Fatty acids, bile acids and oxylipins in human infant feces by C18 LC-MS

Infant stool from a mother–infant cohort was homogenised and extracted with methanol. The extract was analysed by C18 reversed-phase chromatography with negative-ion mass spectrometry, which captures free fatty acids, bile acids and oxidised lipids. Samples span time points from around birth to six months of age and are pooled.

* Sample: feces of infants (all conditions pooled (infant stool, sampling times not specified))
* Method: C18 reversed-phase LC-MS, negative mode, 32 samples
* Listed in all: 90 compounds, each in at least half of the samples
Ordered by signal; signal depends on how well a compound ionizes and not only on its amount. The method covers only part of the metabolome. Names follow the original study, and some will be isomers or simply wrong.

| Compound | Detected in |
| --- | --- |
| Oleic acid | 32/32 |
| Linoleic acid | 32/32 |
| Palmitic acid | 32/32 |
| Arachidonic acid | 32/32 |
| Cholic acid | 32/32 |
| Docosahexaenoic acid | 32/32 |
| Eicosatrienoic acid | 32/32 |
| Glycocholic acid | 32/32 |
| alpha-Linolenic acid | 32/32 |
| Stearic acid | 32/32 |
| Palmitoleic acid | 32/32 |
| Taurocholic acid | 32/32 |
| Myristic acid | 32/32 |
| Eicosenoic acid | 32/32 |
| Eicosadienoic acid | 32/32 |
| Docosapentaenoic acid | 32/32 |
| Eicosapentaenoic acid | 32/32 |
| Adrenic acid | 32/32 |
| Taurochenodeoxycholic acid | 32/32 |
| Hexose | 32/32 |
| Chenodeoxycholic acid | 32/32 |
| Pregnenolone sulfate | 32/32 |
| 13-Docosenoic acid | 32/32 |
| Heptadecanoic acid | 32/32 |
| Nervonic acid | 32/32 |
| Lauric acid | 32/32 |
| Pentadecanoic acid | 32/32 |
| Phytanic acid | 32/32 |
| Dimethyluric acid | 32/32 |
| Arachidic acid | 32/32 |
| Cinnamoylglycine | 32/32 |
| Oleanolic acid | 30/32 |
| 13-HODE | 32/32 |
| Oxypurinol | 32/32 |
| Taurodeoxycholic acid | 32/32 |
| 2-Hydroxyhexadecanoic acid | 32/32 |
| Nonadecanoic acid | 32/32 |
| 4-Hydroxyphenylacetic acid | 32/32 |
| Ribothymidine | 32/32 |
| 17-Methylstearic acid | 32/32 |
| Myristoleic acid | 32/32 |
| HDoHE | 32/32 |
| Hyodeoxycholic acid or Ursodeoxycholic acid | 32/32 |
| 12-HETE or 8-HETE | 32/32 |
| Phenylacetylglutamine | 32/32 |
| 9,10-DiHOME | 32/32 |
| 5-HETE | 32/32 |
| Palmitoylethanolamide | 32/32 |
| 20-HDoHE | 32/32 |
| 7-HDoHE or 8-HDoHE | 32/32 |
| 9-HETE | 32/32 |
| 12,13-DiHOME | 32/32 |
| 4-Hydroxystyrene | 32/32 |
| Levulinic acid | 32/32 |
| 11-HDoHE | 32/32 |
| Glycochenodeoxycholic acid | 32/32 |
| Taurohyodeoxycholic acid or Tauroursodeoxycholic acid | 32/32 |
| Undecanedioic acid | 32/32 |
| 15-HETE | 32/32 |
| Sebacic acid | 32/32 |
| 11-HETE | 32/32 |
| N-Acetyltyrosine | 32/32 |
| Capric acid | 32/32 |
| Deoxycholic acid | 32/32 |
| Porphobilinogen | 32/32 |
| Dodecanedioic acid | 32/32 |
| 5,6-DiHETrE | 32/32 |
| N-Acetylalanine | 32/32 |
| Hexadecanedioic acid | 32/32 |
| 5,6-DiHETE | 32/32 |
| N-Formylmethionine | 32/32 |
| Tetradecanedioic acid | 32/32 |
| 12-HEPE or 8-HEPE | 32/32 |
| 11-HEPE | 31/32 |
| 8,15-DiHETE | 32/32 |
| 9-HEPE | 32/32 |
| 15-HEPE | 32/32 |
| Phenyllactic acid | 32/32 |
| Lithocholic acid | 32/32 |
| 5-HEPE | 32/32 |
| 3-Hydroxyhexanoic acid | 32/32 |
| 14,15-DiHETE | 32/32 |
| Salicylic acid | 32/32 |
| Taurolithocholic acid | 32/32 |
| 3-Hydroxydecanoic acid | 32/32 |
| 2-Hydroxyoctanoic acid | 32/32 |
| 17,18-DiHETE | 31/32 |
| Glycodeoxycholic acid | 29/32 |
| Eicosanedioic acid | 32/32 |
| Heptanoic acid | 32/32 |

Long-chain fatty acids, led by oleic, linoleic and palmitic acid, dominate, together with the primary bile acid cholic acid and its glycine and taurine conjugates. Deoxycholic acid, which gut bacteria make from cholic acid, ranks low. This fits a young gut microbiota with limited bile acid–converting activity.